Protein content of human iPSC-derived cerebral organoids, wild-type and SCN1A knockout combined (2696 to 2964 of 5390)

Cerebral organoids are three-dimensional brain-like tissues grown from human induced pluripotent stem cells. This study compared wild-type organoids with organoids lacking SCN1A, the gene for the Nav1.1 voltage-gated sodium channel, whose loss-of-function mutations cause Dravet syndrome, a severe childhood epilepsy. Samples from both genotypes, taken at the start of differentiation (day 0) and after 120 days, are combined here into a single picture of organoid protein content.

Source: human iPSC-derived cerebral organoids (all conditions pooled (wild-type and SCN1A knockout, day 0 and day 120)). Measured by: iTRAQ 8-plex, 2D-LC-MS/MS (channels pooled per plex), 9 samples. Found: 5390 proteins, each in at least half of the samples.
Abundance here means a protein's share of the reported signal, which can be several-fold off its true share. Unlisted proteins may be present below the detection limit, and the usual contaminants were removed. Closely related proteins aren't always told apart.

2696. NARS2, Asparaginyl-tRNA synthetase	18 ppm
2697. BPNT1, 3'(2'),5'-bisphosphate nucleotidase 1	18 ppm
2698. MRPL9, Large ribosomal subunit protein bL9m	18 ppm
2699. IRF2BPL, Probable E3 ubiquitin-protein ligase IRF2BPL	18 ppm
2700. COL6A1, Collagen alpha-1(VI) chain	18 ppm
2701. RAI14, Ankycorbin	18 ppm
2702. EMC2, ER membrane protein complex subunit 2	18 ppm
2703. AP1M2, AP-1 complex subunit mu-2	18 ppm
2704. SRPK1, SRSF protein kinase 1	18 ppm
2705. PDIA5, Protein disulfide-isomerase A5	18 ppm
2706. EFNB3, Ephrin-B3	18 ppm
2707. CERT1, Ceramide transfer protein	18 ppm
2708. COPS7A, COP9 signalosome complex subunit 7a	18 ppm
2709. GLA, Alpha-galactosidase A	18 ppm
2710. PLEKHA5, Pleckstrin homology domain-containing family A member 5	17 ppm
2711. CSNK1E, Casein kinase I isoform epsilon	17 ppm
2712. APPL1, DCC-interacting protein 13-alpha	17 ppm
2713. NDUFB4, NADH dehydrogenase [ubiquinone] 1 beta subcomplex subunit 4	17 ppm
2714. MRPS2, Small ribosomal subunit protein uS2m	17 ppm
2715. NDUFB3, NADH dehydrogenase [ubiquinone] 1 beta subcomplex subunit 3	17 ppm
2716. PIP5K1C, Phosphatidylinositol 4-phosphate 5-kinase type-1 gamma	17 ppm
2717. UPF3B, Regulator of nonsense transcripts 3B	17 ppm
2718. SKIC2, Superkiller complex protein 2	17 ppm
2719. AATF, Protein AATF	17 ppm
2720. CDH3, Cadherin-3	17 ppm
2721. SAFB2, Scaffold attachment factor B2	17 ppm
2722. EMC8, ER membrane protein complex subunit 8	17 ppm
2723. ATAD3B, ATPase family AAA domain-containing protein 3B	17 ppm
2724. PAPOLA, Poly(A) polymerase alpha	17 ppm
2725. DNTTIP2, Deoxynucleotidyltransferase terminal-interacting protein 2	17 ppm
2726. GEMIN4, Gem-associated protein 4	17 ppm
2727. NDUFB7, NADH dehydrogenase [ubiquinone] 1 beta subcomplex subunit 7	17 ppm
2728. OSBPL9, Oxysterol-binding protein-related protein 9	17 ppm
2729. ZC2HC1A, Zinc finger C2HC domain-containing protein 1A	17 ppm
2730. HSPA13, Heat shock 70 kDa protein 13	17 ppm
2731. PBXIP1, Pre-B-cell leukemia transcription factor-interacting protein 1	17 ppm
2732. TPPP3, Tubulin polymerization-promoting protein family member 3	17 ppm
2733. SCO1, Protein SCO1 homolog, mitochondrial	17 ppm
2734. AGR2, Anterior gradient protein 2 homolog	17 ppm
2735. COLGALT1, Procollagen galactosyltransferase 1	17 ppm
2736. MT-ATP8, ATP synthase F(0) complex subunit 8	17 ppm
2737. MRPL28, Large ribosomal subunit protein bL28m	17 ppm
2738. CECR2, Chromatin remodeling regulator CECR2	17 ppm
2739. NCOA5, Nuclear receptor coactivator 5	17 ppm
2740. GALNS, N-acetylgalactosamine-6-sulfatase	17 ppm
2741. PPIG, Peptidyl-prolyl cis-trans isomerase G	17 ppm
2742. TPX2, Targeting protein for Xklp2	17 ppm
2743. MT-ND4, NADH-ubiquinone oxidoreductase chain 4	17 ppm
2744. DIP2B, Disco-interacting protein 2 homolog B	17 ppm
2745. GLRX, Glutaredoxin-1	17 ppm
2746. TFB1M, Dimethyladenosine transferase 1, mitochondrial	17 ppm
2747. CLIP1, CAP-Gly domain-containing linker protein 1	17 ppm
2748. GTF2F2, General transcription factor IIF subunit 2	17 ppm
2749. ZPR1, Zinc finger protein ZPR1	17 ppm
2750. DNAJC19, Mitochondrial import inner membrane translocase subunit TIM14	17 ppm
2751. PPP2R1B, Serine/threonine-protein phosphatase 2A 65 kDa regulatory subunit A beta isoform	17 ppm
2752. CADM4, Cell adhesion molecule 4	17 ppm
2753. LACTB2, Endoribonuclease LACTB2	17 ppm
2754. INTS3, Integrator complex subunit 3	17 ppm
2755. USP24, Ubiquitin carboxyl-terminal hydrolase 24	17 ppm
2756. SHPK, Sedoheptulokinase	17 ppm
2757. VANGL2, Vang-like protein 2	17 ppm
2758. RBM27, RNA-binding protein 27	17 ppm
2759. TST, Thiosulfate sulfurtransferase	17 ppm
2760. TXLNA, Alpha-taxilin	17 ppm
2761. NIT1, Deaminated glutathione amidase	17 ppm
2762. RSF1, Remodeling and spacing factor 1	17 ppm
2763. PAF1, RNA polymerase II-associated factor 1 homolog	17 ppm
2764. TMED4, Transmembrane emp24 domain-containing protein 4	17 ppm
2765. GOSR2, Golgi SNAP receptor complex member 2	17 ppm
2766. NADK2, NAD kinase 2, mitochondrial	17 ppm
2767. PDHX, Pyruvate dehydrogenase protein X component, mitochondrial	17 ppm
2768. ISG15, Ubiquitin-like protein ISG15	17 ppm
2769. FTL, Ferritin light chain	17 ppm
2770. ALDH16A1, Aldehyde dehydrogenase family 16 member A1	17 ppm
2771. THOC1, THO complex subunit 1	17 ppm
2772. AHCYL2, Adenosylhomocysteinase 3	17 ppm
2773. USP15, Ubiquitin carboxyl-terminal hydrolase 15	17 ppm
2774. PDLIM7, PDZ and LIM domain protein 7	17 ppm
2775. MAOB, Amine oxidase [flavin-containing] B	17 ppm
2776. VPS33B, Vacuolar protein sorting-associated protein 33B	16 ppm
2777. PCDH1, Protocadherin-1	16 ppm
2778. CHGA, Chromogranin-A	16 ppm
2779. PIK3C2A, Phosphatidylinositol 4-phosphate 3-kinase C2 domain-containing subunit alpha	16 ppm
2780. ELMOD2, ELMO domain-containing protein 2	16 ppm
2781. ANKRD17, Ankyrin repeat domain-containing protein 17	16 ppm
2782. COPS7B, COP9 signalosome complex subunit 7b	16 ppm
2783. DNASE2, Deoxyribonuclease-2-alpha	16 ppm
2784. SLC7A1, High affinity cationic amino acid transporter 1	16 ppm
2785. MYL9, Myosin regulatory light polypeptide 9	16 ppm
2786. NOP16, Nucleolar protein 16	16 ppm
2787. COMT, Catechol O-methyltransferase	16 ppm
2788. NLE1, Notchless protein homolog 1	16 ppm
2789. TIMM8B, Mitochondrial import inner membrane translocase subunit Tim8 B	16 ppm
2790. NOSIP, Nitric oxide synthase-interacting protein	16 ppm
2791. VPS33A, Vacuolar protein sorting-associated protein 33A	16 ppm
2792. BAG2, BAG family molecular chaperone regulator 2	16 ppm
2793. PIGU, GPI-anchor transamidase component PIGU	16 ppm
2794. HTATIP2, Protein HTATIP2	16 ppm
2795. RELCH, RAB11-binding protein RELCH	16 ppm
2796. MIA3, Transport and Golgi organization protein 1 homolog	16 ppm
2797. MEST, Mesoderm-specific transcript homolog protein	16 ppm
2798. PPP1R21, Protein phosphatase 1 regulatory subunit 21	16 ppm
2799. DDX49, Probable ATP-dependent RNA helicase DDX49	16 ppm
2800. PKIA, cAMP-dependent protein kinase inhibitor alpha	16 ppm
2801. ADI1, Acireductone dioxygenase	16 ppm
2802. CELF2, CUGBP Elav-like family member 2	16 ppm
2803. NIFK, MKI67 FHA domain-interacting nucleolar phosphoprotein	16 ppm
2804. CCS, Copper chaperone for superoxide dismutase	16 ppm
2805. ZW10, Centromere/kinetochore protein zw10 homolog	16 ppm
2806. DARS2, Aspartate--tRNA ligase, mitochondrial	16 ppm
2807. ITM2B, Integral membrane protein 2B	16 ppm
2808. ATP9A, Probable phospholipid-transporting ATPase IIA	16 ppm
2809. EXOSC1, Exosome complex component CSL4	16 ppm
2810. PDE6D, Retinal rod rhodopsin-sensitive cGMP 3',5'-cyclic phosphodiesterase subunit delta	16 ppm
2811. MICAL1, [F-actin]-monooxygenase MICAL1	16 ppm
2812. FBLN5, Fibulin-5	16 ppm
2813. PCID2, PCI domain-containing protein 2	16 ppm
2814. UTP15, U3 small nucleolar RNA-associated protein 15 homolog	16 ppm
2815. UTP18, U3 small nucleolar RNA-associated protein 18 homolog	16 ppm
2816. PANX1, Pannexin-1	16 ppm
2817. MRPS30, Large ribosomal subunit protein mL65	16 ppm
2818. ABCF3, ATP-binding cassette sub-family F member 3	16 ppm
2819. VRTN, Vertnin	16 ppm
2820. MRPL46, Large ribosomal subunit protein mL46	16 ppm
2821. NOVA1, RNA-binding protein Nova-1	16 ppm
2822. TELO2, Telomere length regulation protein TEL2 homolog	16 ppm
2823. TRAPPC4, Trafficking protein particle complex subunit 4	16 ppm
2824. PLP1, Myelin proteolipid protein	16 ppm
2825. TMX3, Protein disulfide-isomerase TMX3	16 ppm
2826. PEX14, Peroxisomal membrane protein PEX14	16 ppm
2827. SDHC, Succinate dehydrogenase cytochrome b560 subunit, mitochondrial	16 ppm
2828. NELFCD, Negative elongation factor C/D	16 ppm
2829. PELO, Protein pelota homolog	16 ppm
2830. ARFGAP2, ADP-ribosylation factor GTPase-activating protein 2	16 ppm
2831. EPM2AIP1, EPM2A-interacting protein 1	16 ppm
2832. OPTN, Optineurin	16 ppm
2833. HCCS, Holocytochrome c-type synthase	16 ppm
2834. GET4, Golgi to ER traffic protein 4 homolog	16 ppm
2835. TWF1, Twinfilin-1	16 ppm
2836. SORL1, Sortilin-related receptor	16 ppm
2837. CHMP1A, Charged multivesicular body protein 1a	16 ppm
2838. POLB, DNA polymerase beta	15 ppm
2839. NCSTN, Nicastrin	15 ppm
2840. L2HGDH, L-2-hydroxyglutarate dehydrogenase, mitochondrial	15 ppm
2841. TMEM87A, Transmembrane protein 87A	15 ppm
2842. ERI3, ERI1 exoribonuclease 3	15 ppm
2843. KIF5A, Kinesin heavy chain isoform 5A	15 ppm
2844. HSPA14, Heat shock 70 kDa protein 14	15 ppm
2845. TRIM33, E3 ubiquitin-protein ligase TRIM33	15 ppm
2846. TATDN1, Deoxyribonuclease TATDN1	15 ppm
2847. MKI67, Proliferation marker protein Ki-67	15 ppm
2848. PRKAG1, 5'-AMP-activated protein kinase subunit gamma-1	15 ppm
2849. SH3BGRL2, SH3 domain-binding glutamic acid-rich-like protein 2	15 ppm
2850. CC2D1A, Coiled-coil and C2 domain-containing protein 1A	15 ppm
2851. MRPL22, Large ribosomal subunit protein uL22m	15 ppm
2852. SCAF4, SR-related and CTD-associated factor 4	15 ppm
2853. ZC3H4, Zinc finger CCCH domain-containing protein 4	15 ppm
2854. KLC4, Kinesin light chain 4	15 ppm
2855. DDX50, ATP-dependent RNA helicase DDX50	15 ppm
2856. TTYH1, Protein tweety homolog 1	15 ppm
2857. RNF20, E3 ubiquitin-protein ligase BRE1A	15 ppm
2858. NDUFC2/NDUFC2-KCTD14, NADH dehydrogenase [ubiquinone] 1 subunit C2	15 ppm
2859. DERA, Deoxyribose-phosphate aldolase	15 ppm
2860. ZNF143, Zinc finger protein 143	15 ppm
2861. AQR, RNA helicase aquarius	15 ppm
2862. AP1S2, AP complex subunit sigma	15 ppm
2863. TOM1L2, TOM1-like protein 2	15 ppm
2864. STK24, Serine/threonine-protein kinase 24	15 ppm
2865. PPP4R2, Serine/threonine-protein phosphatase 4 regulatory subunit 2	15 ppm
2866. FBLL1, RNA 2'-O-methyltransferase FBLL1	15 ppm
2867. NOP10, H/ACA ribonucleoprotein complex subunit 3	15 ppm
2868. DCTN6, Dynactin subunit 6	15 ppm
2869. CDH13, Cadherin-13	15 ppm
2870. UNC119B, Protein unc-119 homolog B	15 ppm
2871. RCL1, RNA 3'-terminal phosphate cyclase-like protein	15 ppm
2872. GRK2, Beta-adrenergic receptor kinase 1	15 ppm
2873. TRAPPC3, Trafficking protein particle complex subunit 3	15 ppm
2874. LINGO1, Leucine-rich repeat and immunoglobulin-like domain-containing nogo receptor-interacting protein 1	15 ppm
2875. GTF3C2, General transcription factor 3C polypeptide 2	15 ppm
2876. SPIN1, Spindlin-1	15 ppm
2877. MRPL58, Large ribosomal subunit protein mL62	15 ppm
2878. GDF10, Growth/differentiation factor 10	15 ppm
2879. NELFA, Negative elongation factor A	15 ppm
2880. GPSM1, G-protein-signaling modulator 1	15 ppm
2881. SWAP70, Switch-associated protein 70	15 ppm
2882. ABLIM1, Actin-binding LIM protein 1	15 ppm
2883. ARFGAP1, ADP-ribosylation factor GTPase-activating protein 1	15 ppm
2884. EMC7, Endoplasmic reticulum membrane protein complex subunit 7	15 ppm
2885. NDUFA11, NADH dehydrogenase [ubiquinone] 1 alpha subcomplex subunit 11	15 ppm
2886. YME1L1, ATP-dependent zinc metalloprotease YME1L1	15 ppm
2887. WASHC2A, WASH complex subunit 2A	15 ppm
2888. TBC1D24, TBC1 domain family member 24	15 ppm
2889. DMBT1, Scavenger receptor cysteine-rich domain-containing protein DMBT1	15 ppm
2890. STXBP2, Syntaxin-binding protein 2	15 ppm
2891. C12orf57, Protein C10	15 ppm
2892. EIF4E2, Eukaryotic translation initiation factor 4E type 2	15 ppm
2893. PLRG1, Pleiotropic regulator 1	15 ppm
2894. TMA16, Translation machinery-associated protein 16	15 ppm
2895. UBE2A, Ubiquitin-conjugating enzyme E2 A	15 ppm
2896. DNAJC6, Auxilin	15 ppm
2897. CARMIL1, F-actin-uncapping protein LRRC16A	15 ppm
2898. SETD3, Actin-histidine N-methyltransferase	15 ppm
2899. HACL1, 2-hydroxyacyl-CoA lyase 1	15 ppm
2900. SELENOM, Selenoprotein M	15 ppm
2901. DNAJC2, DnaJ homolog subfamily C member 2	15 ppm
2902. DOHH, Deoxyhypusine hydroxylase	15 ppm
2903. SREK1, Splicing regulatory glutamine/lysine-rich protein 1	15 ppm
2904. LGALS4, Galectin-4	14 ppm
2905. PCLO, Protein piccolo	14 ppm
2906. CPNE2, Copine-2	14 ppm
2907. TTC19, Tetratricopeptide repeat protein 19, mitochondrial	14 ppm
2908. DERL1, Derlin-1	14 ppm
2909. DCAF7, DDB1- and CUL4-associated factor 7	14 ppm
2910. HTT, Huntingtin	14 ppm
2911. SUMF2, Inactive C-alpha-formylglycine-generating enzyme 2	14 ppm
2912. SRPRA, Signal recognition particle receptor subunit alpha	14 ppm
2913. BAZ1B, Tyrosine-protein kinase BAZ1B	14 ppm
2914. SELENOH, Selenoprotein H	14 ppm
2915. TAMM41, Phosphatidate cytidylyltransferase, mitochondrial	14 ppm
2916. NHLRC2, NHL repeat-containing protein 2	14 ppm
2917. DDX54, ATP-dependent RNA helicase DDX54	14 ppm
2918. ABI1, Abl interactor 1	14 ppm
2919. PTRHD1, Putative peptidyl-tRNA hydrolase PTRHD1	14 ppm
2920. CEND1, Cell cycle exit and neuronal differentiation protein 1	14 ppm
2921. ERBB2, Receptor tyrosine-protein kinase erbB-2	14 ppm
2922. MAIP1, m-AAA protease-interacting protein 1, mitochondrial	14 ppm
2923. HSPG2, Basement membrane-specific heparan sulfate proteoglycan core protein	14 ppm
2924. HMBS, Porphobilinogen deaminase	14 ppm
2925. GLIPR2, Golgi-associated plant pathogenesis-related protein 1	14 ppm
2926. GPC6, Glypican-6	14 ppm
2927. MCAM, Cell surface glycoprotein MUC18	14 ppm
2928. PDCL3, Phosducin-like protein 3	14 ppm
2929. EIF2B4	14 ppm
2930. FAM50A, Protein FAM50A	14 ppm
2931. SIRT1, NAD-dependent protein deacetylase sirtuin-1	14 ppm
2932. DCAKD, Dephospho-CoA kinase domain-containing protein	14 ppm
2933. LPL, Lipoprotein lipase	14 ppm
2934. RUSF1, RUS family member 1	14 ppm
2935. PIP4K2C, Phosphatidylinositol 5-phosphate 4-kinase type-2 gamma	14 ppm
2936. SF3B4, Splicing factor 3B subunit 4	14 ppm
2937. IFIT5, Interferon-induced protein with tetratricopeptide repeats 5	14 ppm
2938. EBP, 3-beta-hydroxysteroid-Delta(8),Delta(7)-isomerase	14 ppm
2939. APLP2, Amyloid beta precursor like protein 2	14 ppm
2940. SLC17A6, Vesicular glutamate transporter 2	14 ppm
2941. MRPL10, Large ribosomal subunit protein uL10m	14 ppm
2942. FN3KRP, Ketosamine-3-kinase	14 ppm
2943. STAU2, Double-stranded RNA-binding protein Staufen homolog 2	14 ppm
2944. RAB12, Ras-related protein Rab-12	14 ppm
2945. VPS11, Vacuolar protein sorting-associated protein 11 homolog	14 ppm
2946. GTF2E1, General transcription factor IIE subunit 1	14 ppm
2947. PIGS, GPI-anchor transamidase component PIGS	14 ppm
2948. BAIAP2, BAR/IMD domain-containing adapter protein 2	14 ppm
2949. RMDN1, Regulator of microtubule dynamics protein 1	14 ppm
2950. FBN1, Fibrillin-1	14 ppm
2951. CAMK2A, Calcium/calmodulin-dependent protein kinase type II subunit alpha	14 ppm
2952. CDK5RAP3, CDK5 regulatory subunit-associated protein 3	14 ppm
2953. GIPC1, PDZ domain-containing protein GIPC1	14 ppm
2954. EXOSC5, Exosome complex component RRP46	14 ppm
2955. MYCBP, c-Myc-binding protein	14 ppm
2956. SYNGR3, Synaptogyrin-3	14 ppm
2957. FAF1, FAS-associated factor 1	14 ppm
2958. GPX8, Probable glutathione peroxidase 8	14 ppm
2959. ADAM10, Disintegrin and metalloproteinase domain-containing protein 10	14 ppm
2960. QRICH1, Transcriptional regulator QRICH1	14 ppm
2961. UBE2E3, Ubiquitin-conjugating enzyme E2 E3	14 ppm
2962. NAP1L5, Nucleosome assembly protein 1-like 5	14 ppm
2963. EHD3, EH domain-containing protein 3	14 ppm
2964. CFAP20, Cilia- and flagella-associated protein 20	14 ppm